Sus scrofa XP_020930866.1 – tensin-1

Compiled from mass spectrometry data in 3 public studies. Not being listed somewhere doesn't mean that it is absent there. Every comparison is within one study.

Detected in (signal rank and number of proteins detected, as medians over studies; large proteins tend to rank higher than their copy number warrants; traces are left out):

* heart | #360 of 1300 (2 studies, 350 to 360)
* skeletal muscle | #1300 of 2100 (1 study)
* muscle satellite cells | #1600 of 2700 (1 study)

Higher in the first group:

* DMD exon 52 deletion vs wild type, younger than 1 week — skeletal muscle of domestic pigs — 6.9x (n=4)